# Sus scrofa FUBP1 (Far upstream element binding protein 1) [F1S9S9]

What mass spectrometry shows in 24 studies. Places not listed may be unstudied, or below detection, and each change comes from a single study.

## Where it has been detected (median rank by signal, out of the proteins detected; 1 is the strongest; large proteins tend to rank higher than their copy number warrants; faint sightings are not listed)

- pancreatic ductal organoids; rank 400 of 8300 (1 study)
- skeletal muscle; rank 200 of 780 (1 study)
- longissimus dorsi muscle; rank 630 of 5100 (1 study)
- airway leukocytes; rank 440 of 2400 (1 study)
- pancreas; rank 800 of 6500 (2 studies, 680 to 930)
- lung; rank 660 of 4200 (2 studies, 520 to 790)
- IPEC-J2 cells; rank 500 of 2000 (1 study)
- endometrium; rank 820 of 5100 (1 study)
- lung lower lobe; rank 660 of 3200 (1 study)
- left ventricle; rank 850 of 5000 (1 study)
- ileum; rank 700 of 3300 (1 study)
- right atrium; rank 880 of 5200 (1 study)
- left atrium; rank 890 of 5200 (1 study)
- right ventricle; rank 890 of 5000 (1 study)
- lung; rank 880 of 4600 (1 study)
- anterior pituitary cells; rank 1100 of 6400 (1 study)
- distal colon; rank 750 of 3200 (1 study)
- lung upper lobe; rank 740 of 2900 (1 study)
- liver; rank 1000 of 5600 (1 study)
- jejunum; rank 850 of 3500 (1 study)
- pituitary gland; rank 1200 of 6400 (1 study)
- IPEC-J2 cells (Sus scrofa with Salmonella enterica); rank 710 of 2100 (1 study)
- cerebral cortex; rank 1300 of 4600 (1 study)
- kidney; rank 1100 of 3300 (1 study)
- granulosa cells; rank 1200 of 3700 (2 studies, 340 to 2100)
- duodenum; rank 1200 of 3500 (1 study)
- jejunum (Sus scrofa domesticus with Porcine epidemic diarrhea virus); rank 750 of 1300 (1 study)
- jejunum; rank 840 of 1300 (1 study)
- heart left ventricle; rank 1400 of 3500 (1 study)
- proximal colon; rank 1400 of 3500 (1 study)
- caudate nucleus; rank 2200 of 5100 (1 study)
- cecum; rank 1900 of 3500 (1 study)
- stomach pylorus; rank 1800 of 3000 (1 study)
- heart; rank 1600 of 2400 (1 study)
- skeletal muscle; rank 1900 of 3000 (1 study)

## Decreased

- 6 months vs 0 months old, large-body Lijiang pigs — longissimus dorsi muscle of large-body Lijiang pigs — 3.9× (n=3)
- 6 months vs 0 months old, small-body Lijiang pigs — longissimus dorsi muscle of small-body Lijiang pigs — 3.9× (n=3)